Klebsiella pneumoniae Soluble pyridine nucleotide transhydrogenase (sthA)

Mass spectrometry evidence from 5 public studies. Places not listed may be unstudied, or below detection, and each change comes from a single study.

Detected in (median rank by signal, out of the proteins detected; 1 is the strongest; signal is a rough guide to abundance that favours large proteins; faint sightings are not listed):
- cultured cells: no. 440 of 1700 (5 studies, 170 to 960)

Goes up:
- resistant vs sensitive strain, both grown with 5.8 µmol/L PaDBS1R1 [PaDBS1R1-resistant Klebsiella pneumoniae grown in LB medium vs PaDBS1R1-sensitive Klebsiella pneumoniae grown in LB medium]: 1.8-fold (n=3)

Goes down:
- PaDBS1R1 (5.8 µmol/L) vs untreated, in sensitive strain [PaDBS1R1-sensitive Klebsiella pneumoniae grown in LB medium]: 1.7-fold (n=3)